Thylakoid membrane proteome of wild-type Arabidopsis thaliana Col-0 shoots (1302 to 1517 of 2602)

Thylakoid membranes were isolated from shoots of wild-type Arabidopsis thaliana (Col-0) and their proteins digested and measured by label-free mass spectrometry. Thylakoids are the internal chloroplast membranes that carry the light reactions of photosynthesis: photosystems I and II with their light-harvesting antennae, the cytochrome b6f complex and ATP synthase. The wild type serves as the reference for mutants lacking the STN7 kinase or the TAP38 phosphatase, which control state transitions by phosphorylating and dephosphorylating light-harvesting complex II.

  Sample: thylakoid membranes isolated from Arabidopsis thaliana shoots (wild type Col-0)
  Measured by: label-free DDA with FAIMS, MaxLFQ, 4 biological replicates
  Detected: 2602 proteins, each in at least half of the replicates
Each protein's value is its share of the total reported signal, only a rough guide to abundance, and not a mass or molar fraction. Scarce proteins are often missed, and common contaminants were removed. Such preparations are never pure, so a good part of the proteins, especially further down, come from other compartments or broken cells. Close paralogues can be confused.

Rank,Gene,Accession,Name,Abundance (ppm)
1302,CRWN1,F4HRT5,Protein CROWDED NUCLEI 1,11
1303,TOM2AH2,Q93XY5,Tetraspanin-18,11
1304,RBP45B,Q9SAB3,Polyadenylate-binding protein RBP45B,11
1305,PDF1B,Q9FUZ2,"Peptide deformylase 1B, chloroplastic/mitochondrial",11
1306,LOX6,Q9CAG3,"Lipoxygenase 6, chloroplastic",11
1307,OVA3,Q9FEA2,"Glutamate--tRNA ligase, chloroplastic/mitochondrial",11
1308,HDT1,Q9FVE6,Histone deacetylase HDT1,11
1309,At1g26550,AT1G26550,FKBP-like peptidyl-prolyl cis-trans isomerase family protein,11
1310,BGLU44,Q9LV33,Beta-glucosidase 44,11
1311,CLPP3,Q9SXJ6,"ATP-dependent Clp protease proteolytic subunit 3, chloroplastic",11
1312,AOC3,Q9LS01,"Allene oxide cyclase 3, chloroplastic",11
1313,SMT2,Q39227,24-methylenesterol C-methyltransferase 2,11
1314,YchF1,Q9SA73,Obg-like ATPase 1,11
1315,CHLH,Q9FNB0,"Magnesium-chelatase subunit ChlH, chloroplastic",11
1316,TSB1,P14671,"Tryptophan synthase beta chain 1, chloroplastic",11
1317,PAA1,Q9SZC9,"Copper-transporting ATPase PAA1, chloroplastic",11
1318,CARA,Q9LVW7,"Carbamoyl phosphate synthase small chain, chloroplastic",11
1319,At3g12685,AT3G12685,Acid phosphatase/vanadium-dependent haloperoxidase-related protein,11
1320,HXK2,P93834,Hexokinase-2,11
1321,VSR4,Q56ZQ3,Vacuolar-sorting receptor 4,11
1322,IF3-2,O82234,"Translation initiation factor IF3-2, chloroplastic",11
1323,DRP2B,Q9LQ55,Dynamin-2B,11
1324,ORRM6,Q9FX45,"Organelle RRM domain-containing protein 6, chloroplastic",11
1325,MFP2,Q9ZPI5,Peroxisomal fatty acid beta-oxidation multifunctional protein MFP2,11
1326,TMN3,Q9ZPS7,Transmembrane 9 superfamily member 3,11
1327,MIC60,Q9ASV5,"MICOS complex subunit MIC60, mitochondrial",11
1328,PGD3,Q9FFR3,"6-phosphogluconate dehydrogenase, decarboxylating 3, chloroplastic",11
1329,PBP1,O04314,PYK10-binding protein 1,11
1330,At1g33590,AT1G33590,Leucine-rich repeat (LRR) family protein,11
1331,COX5B-2,Q9SSB8,"Cytochrome c oxidase subunit 5b-2, mitochondrial",11
1332,OTU2,Q9LPT6,OVARIAN TUMOR DOMAIN-containing deubiquitinating enzyme 2,11
1333,EXPA1,Q9C554,Expansin-A1,11
1334,At4g00585,AT4G00585,unknown protein,11
1335,AT2G30200.1,AT2G30200.1,catalytics,11
1336,At5g55070,Q9FLQ4,"Dihydrolipoyllysine-residue succinyltransferase component of 2-oxoglutarate dehydrogenase complex 1, mitochondrial",11
1337,NIFS1,O49543,"Cysteine desulfurase, mitochondrial",11
1338,APXS,Q42592,"L-ascorbate peroxidase S, chloroplastic/mitochondrial",11
1339,PATL2,Q56ZI2,Patellin-2,11
1340,At5g19370,Q93WI0,"Rhodanese-like/PpiC domain-containing protein 12, chloroplastic",11
1341,EMB1144,P57720,"Chorismate synthase, chloroplastic",11
1342,MFL1,Q9FHX2,"Protein MITOFERRINLIKE 1, chloroplastic",11
1343,CLPB3,Q9LF37,"Chaperone protein ClpB3, chloroplastic",11
1344,XBCP3,AT1G09850.1,xylem bark cysteine peptidase 3,11
1345,CP31B,Q9FGS0,"RNA-binding protein CP31B, chloroplastic",10
1346,OEP64,Q9LVH5,"Outer envelope protein 64, chloroplastic",10
1347,PPI1,O23144,Proton pump-interactor 1,10
1348,SMD3B,Q9LM92,Small nuclear ribonucleoprotein SmD3b,10
1349,FTSZ2-1,O82533,"Cell division protein FtsZ homolog 2-1, chloroplastic",10
1350,At5g46070,AT5G46070,Guanylate-binding family protein,10
1351,GSTF10,P42761,Glutathione S-transferase F10,10
1352,ERF1-2,Q9LPV8,Eukaryotic peptide chain release factor subunit 1-2,10
1353,AGP31,Q9FZA2,Non-classical arabinogalactan protein 31,10
1354,PDX11,O80448,Pyridoxal 5'-phosphate synthase subunit PDX1.1,10
1355,At3g28270,Q9LHD9,UPF0496 protein At3g28270,10
1356,ycf2-A,P56786,Protein Ycf2,10
1357,ATS3A,Q681K2,Embryo-specific protein ATS3A,10
1358,At2g34585,AT2G34585,unknown protein,10
1359,LCY1,Q38933,"Lycopene beta cyclase, chloroplastic",10
1360,PES2,Q9LW26,"Phytyl ester synthase 2, chloroplastic",10
1361,NDF5,Q9C503,Protein NDH-DEPENDENT CYCLIC ELECTRON FLOW 5,10
1362,PRP19A,Q94BR4,Pre-mRNA-processing factor 19 homolog 1,10
1363,At1g27090,AT1G27090,glycine-rich protein,10
1364,FD3,Q9ZQG8,"Ferredoxin-3, chloroplastic",10
1365,CLPC2,Q9SXJ7,"Chaperone protein ClpC2, chloroplastic",10
1366,At1g17220,Q9SHI1,"Translation initiation factor IF-2, chloroplastic",10
1367,PDIL2-3,O48773,Protein disulfide-isomerase 2-3,10
1368,AHASS1,Q93YZ7,"Acetolactate synthase small subunit 1, chloroplastic",10
1369,LPD2,Q9M5K2,"Dihydrolipoyl dehydrogenase 2, mitochondrial",10
1370,RGP1,Q9SRT9,UDP-arabinopyranose mutase 1,10
1371,ABCG7,Q9ZU35,ABC transporter G family member 7,10
1372,At1g13930,Q9XI93,Nodulin-related protein 2,10
1373,RPL18B,P42791,Large ribosomal subunit protein eL18y,10
1374,FIB2,Q94AH9,rRNA 2'-O-methyltransferase fibrillarin 2,10
1375,At4g30845,AT4G30845,unknown protein,10
1376,At2g44050,O80575,"6,7-dimethyl-8-ribityllumazine synthase, chloroplastic",10
1377,VCS,Q9LTT8,Enhancer of mRNA-decapping protein 4,10
1378,RRP5,F4J8K6,rRNA biogenesis protein RRP5,10
1379,SEC23F,Q8VXX0,Protein transport protein SEC23 F,10
1380,REC2,F4JKH6,Protein REDUCED CHLOROPLAST COVERAGE 2,9.9
1381,GWD1,Q9SAC6,"Alpha-glucan water dikinase 1, chloroplastic",9.9
1382,LQY1,Q8GSJ6,"Protein disulfide-isomerase LQY1, chloroplastic",9.9
1383,At1g29700,AT1G29700,Metallo-hydrolase/oxidoreductase superfamily protein,9.9
1384,PSP,O82796,"Phosphoserine phosphatase, chloroplastic",9.9
1385,At2g32240,AT2G32240,FUNCTIONS IN: molecular_function unknown,9.9
1386,SS4,Q0WVX5,"Probable starch synthase 4, chloroplastic/amyloplastic",9.9
1387,PHS2,Q9SD76,"Alpha-glucan phosphorylase 2, cytosolic",9.9
1388,NSI,Q7X9V3,"GCN5-related N-acetyltransferase 2, chloroplastic",9.9
1389,RABA2C,Q96283,Ras-related protein RABA2c,9.8
1390,At4g03410,AT4G03410,Peroxisomal membrane 22 kDa (Mpv17/PMP22) family protein,9.8
1391,BGAL1,Q9SCW1,Beta-galactosidase 1,9.8
1392,BCAT3,Q9M401,"Branched-chain-amino-acid aminotransferase 3, chloroplastic",9.8
1393,At4g27390,AT4G27390,unknown protein,9.7
1394,NAA15,Q8VZM1,N-terminal acetyltransferase A complex auxiliary subunit NAA15,9.7
1395,LACS4,Q9T0A0,Long chain acyl-CoA synthetase 4,9.7
1396,NUP98A,Q8RY25,Nuclear pore complex protein NUP98A,9.7
1397,MDH1,P93819,"Malate dehydrogenase 1, cytoplasmic",9.7
1398,CYP21-4,Q9C835,Peptidyl-prolyl cis-trans isomerase CYP21-4,9.6
1399,ALS,P17597,"Acetolactate synthase, chloroplastic",9.6
1400,SSL4,Q9SD07,Protein STRICTOSIDINE SYNTHASE-LIKE 4,9.6
1401,RPE,Q9SAU2,"Ribulose-5-phosphate-3-epimerase, chloroplastic",9.6
1402,TPL,Q94AI7,Protein TOPLESS,9.6
1403,ATX1,Q94BT9,Copper transport protein ATX1,9.6
1404,At3g04600,Q9SR15,"Tryptophan--tRNA ligase, cytoplasmic",9.5
1405,TSA1,F4ICX9,TSK-associating protein 1,9.5
1406,GNAT7,Q94AC8,"GCN5-related N-acetyltransferase 7, chloroplastic",9.5
1407,GGPPS1,P34802,"Heterodimeric geranylgeranyl pyrophosphate synthase large subunit 1, chloroplastic",9.5
1408,GAMMACA3,Q94AU7,"Gamma carbonic anhydrase 3, mitochondrial",9.5
1409,ATATH8,AT2G39190,Protein kinase superfamily protein,9.5
1410,TPC1,Q94KI8,Two pore calcium channel protein 1,9.5
1411,RABA1C,Q9FK68,Ras-related protein RABA1c,9.5
1412,SG1,Q9LS48,"protein SLOW GREEN 1, chloroplastic",9.4
1413,GRXS16,Q8H7F6,"Bifunctional monothiol glutaredoxin-S16, chloroplastic",9.4
1414,FTSZ1,Q42545,"Cell division protein FtsZ homolog 1, chloroplastic",9.4
1415,AT1G56050.1,AT1G56050.1,GTP-binding protein-related,9.4
1416,GAUT9,Q9FWA4,Probable galacturonosyltransferase 9,9.4
1417,TIF3B1,Q9C5Z1,Eukaryotic translation initiation factor 3 subunit B,9.4
1418,MEA,O65312,Histone-lysine N-methyltransferase MEDEA,9.4
1419,FAP3,Q9C8L2,"Fatty-acid-binding protein 3, chloroplastic",9.3
1420,HCF101,Q6STH5,"Fe-S cluster assembly factor HCF101, chloroplastic",9.3
1421,FLA8,O22126,Fasciclin-like arabinogalactan protein 8,9.3
1422,AT3G23700.1,AT3G23700.1,Nucleic acid-binding proteins superfamily,9.3
1423,CTIMC,P48491,"Triosephosphate isomerase, cytosolic",9.3
1424,CYS4,Q84WT8,Cysteine proteinase inhibitor 4,9.3
1425,At2g46220,AT2G46220,NTF2-like domain-containing protein,9.2
1426,RPL10C,Q93W22,Large ribosomal subunit protein uL16x,9.2
1427,GRF10,P48347,14-3-3-like protein GF14 epsilon,9.2
1428,AMY3,Q94A41,"Alpha-amylase 3, chloroplastic",9.2
1429,CAS1,P38605,Cycloartenol synthase,9.1
1430,HSBP,Q8GW48,Heat shock factor-binding protein,9.1
1431,CYP97C1,Q6TBX7,"Carotene epsilon-monooxygenase, chloroplastic",9.1
1432,PAB2,P42731,Polyadenylate-binding protein 2,9.1
1433,DAPB1,O80574,"4-hydroxy-tetrahydrodipicolinate reductase 1, chloroplastic",9.1
1434,FER4,Q9S756,"Ferritin-4, chloroplastic",9.1
1435,CRT1,O04151,Calreticulin-1,9.1
1436,PHT4;4,Q8GX78,"Ascorbate transporter, chloroplastic",9
1437,GRXC5,Q8GWS0,"Glutaredoxin-C5, chloroplastic",9
1438,GDH1,Q43314,Glutamate dehydrogenase 1,9
1439,PEX11C,Q9LQ73,Peroxisomal membrane protein 11C,9
1440,ALDH6B2,Q0WM29,"Methylmalonate-semialdehyde dehydrogenase [acylating], mitochondrial",8.9
1441,ICMEL1,Q8VYP9,Probable isoprenylcysteine alpha-carbonyl methylesterase ICMEL1,8.9
1442,PDIL1-1,Q9XI01,Protein disulfide isomerase-like 1-1,8.9
1443,VLN2,O81644,Villin-2,8.9
1444,GLTP1,O22797,Glycolipid transfer protein 1,8.9
1445,SKL1,Q9LW20,"Probable inactive shikimate kinase like 1, chloroplastic",8.9
1446,At5g55610,AT5G55610,unknown protein,8.9
1447,At5g65250,AT5G65250,unknown protein,8.8
1448,S-ACP-DES5,Q9M879,"Stearoyl-[acyl-carrier-protein] 9-desaturase 5, chloroplastic",8.8
1449,PPDK,O23404,"Pyruvate, phosphate dikinase 1, chloroplastic",8.8
1450,CGS1,P55217,"Cystathionine gamma-synthase 1, chloroplastic",8.8
1451,AGD9,Q9FIQ0,Probable ADP-ribosylation factor GTPase-activating protein AGD9,8.8
1452,At1g21440,AT1G21440,Phosphoenolpyruvate carboxylase family protein,8.8
1453,HMGB1,O49595,High mobility group B protein 1,8.8
1454,RBL19,Q8LF05,Rhomboid-like protein 19,8.7
1455,HIR2,Q9CAR7,Hypersensitive-induced response protein 2,8.7
1456,At3g52610,AT3G52610,unknown protein,8.7
1457,SKD1,Q9ZNT0,Protein SUPPRESSOR OF K(+) TRANSPORT GROWTH DEFECT 1,8.6
1458,At1g18070,AT1G18070,Translation elongation factor EF1A/initiation factor IF2gamma family protein,8.6
1459,PDIL1-4,Q9FF55,Protein disulfide isomerase-like 1-4,8.6
1460,At4g18440,AT4G18440,L-Aspartase-like family protein,8.6
1461,ACT1,AT2G37620.1,actin 1,8.6
1462,KDSB,Q9C920,"3-deoxy-manno-octulosonate cytidylyltransferase, mitochondrial",8.6
1463,ACX1,O65202,Peroxisomal acyl-coenzyme A oxidase 1,8.6
1464,GASA1,P46689,Gibberellin-regulated protein 1,8.5
1465,SGT1B,Q9SUT5,Protein SGT1 homolog B,8.5
1466,At3g13860,Q93ZM7,"Chaperonin CPN60-like 2, mitochondrial",8.5
1467,MPPalpha2,O04308,"Probable mitochondrial-processing peptidase subunit alpha-2, chloroplastic/mitochondrial",8.5
1468,BIP2,Q39043,Heat shock 70 kDa protein BIP2,8.5
1469,NQR,AT1G49670.1,ARP protein (REF),8.5
1470,At1g09620,F4I116,"Leucine--tRNA ligase, cytoplasmic",8.4
1471,PP2A3,Q07100,Serine/threonine-protein phosphatase PP2A-3 catalytic subunit,8.4
1472,At2g33210,Q8L7B5,"Chaperonin CPN60-like 1, mitochondrial",8.4
1473,RPS3AB,Q42262,Small ribosomal subunit protein eS1y,8.4
1474,CuAOzeta,Q8L866,"Amine oxidase [copper-containing] zeta, peroxisomal",8.4
1475,At2g45060,AT2G45060,Alanine-tRNA ligase,8.4
1476,ND2,O05000,NADH-ubiquinone oxidoreductase chain 2,8.4
1477,RBG2,Q9SVM8,"Glycine-rich RNA-binding protein 2, mitochondrial",8.4
1478,RH38,Q93ZG7,DEAD-box ATP-dependent RNA helicase 38,8.3
1479,GAD2,Q42472,Glutamate decarboxylase 2,8.3
1480,CRR41,Q9C685,"Protein CHLORORESPIRATORY REDUCTION 41, chloroplastic",8.3
1481,TRN1,Q8H0U4,Transportin-1,8.3
1482,RPL28C,Q9M0E2,Large ribosomal subunit protein eL28y,8.2
1483,NUA,A4GSN8,Nuclear-pore anchor,8.2
1484,ERD7,O48832,"Protein EARLY-RESPONSIVE TO DEHYDRATION 7, chloroplastic",8.2
1485,SKP1A,Q39255,SKP1-like protein 1A,8.2
1486,CIB22,Q945M1,NADH dehydrogenase [ubiquinone] 1 beta subcomplex subunit 9,8.2
1487,CRRSP38,Q9LRJ9,Cysteine-rich repeat secretory protein 38,8.2
1488,SAM2,P17562,S-adenosylmethionine synthase 2,8.2
1489,BAG7,Q9LVA0,BAG family molecular chaperone regulator 7,8.2
1490,RABA1D,Q9SN35,Ras-related protein RABA1d,8.2
1491,ANN4,Q9ZVJ6,Annexin D4,8.1
1492,TRX5,Q39241,Thioredoxin H5,8.1
1493,VAMP713,Q9LFP1,Vesicle-associated membrane protein 713,8.1
1494,CLB,Q9LEX1,Calcium-dependent lipid-binding protein,8.1
1495,At1g05030,Q0WVE9,Probable plastidic glucose transporter 1,8.1
1496,SPS1,Q94BT0,Sucrose-phosphate synthase 1,8.1
1497,AT4G10750.1,AT4G10750.1,Phosphoenolpyruvate carboxylase family protein,8.1
1498,WDR12,Q9LF27,Ribosome biogenesis protein WDR12 homolog,8.1
1499,UXS2,Q9LZI2,UDP-glucuronic acid decarboxylase 2,8.1
1500,MKK2,Q9S7U9,Mitogen-activated protein kinase kinase 2,8.1
1501,SEC221,Q94AU2,25.3 kDa vesicle transport protein SEC22-1,8
1502,At3g04890,AT3G04890,AT3G04890 protein,8
1503,ISE2,B9DFG3,DExH-box ATP-dependent RNA helicase DExH15 chloroplastic,8
1504,PTAC17,AT1G80480,plastid transcriptionally active 17,8
1505,G6PD1,Q43727,"Glucose-6-phosphate 1-dehydrogenase 1, chloroplastic",8
1506,BCA4,Q94CE4,Beta carbonic anhydrase 4,8
1507,AT1G48860.1,AT1G48860.1,"RNA 3'-terminal phosphate cyclase/enolpyruvate transferase, alpha/beta",8
1508,At1g68680,AT1G68680,unknown protein,8
1509,PRXIIB,Q9XEX2,Peroxiredoxin-2B,8
1510,STR1,O64530,"Thiosulfate/3-mercaptopyruvate sulfurtransferase 1, mitochondrial",7.9
1511,REC1,F4HS99,Protein REDUCED CHLOROPLAST COVERAGE 1,7.9
1512,RFNR2,Q9S9P8,"Ferredoxin--NADP reductase, root isozyme 2, chloroplastic",7.9
1513,CCH,O82089,Copper transport protein CCH,7.9
1514,At5g35970,AT5G35970,P-loop containing nucleoside triphosphate hydrolases superfamily protein,7.9
1515,CLPR2,Q9XJ36,"ATP-dependent Clp protease proteolytic subunit-related protein 2, chloroplastic",7.9
1516,BETAB-AD,Q9SUS3,Beta-adaptin-like protein B,7.9
1517,PGDH2,O04130,"D-3-phosphoglycerate dehydrogenase 2, chloroplastic",7.8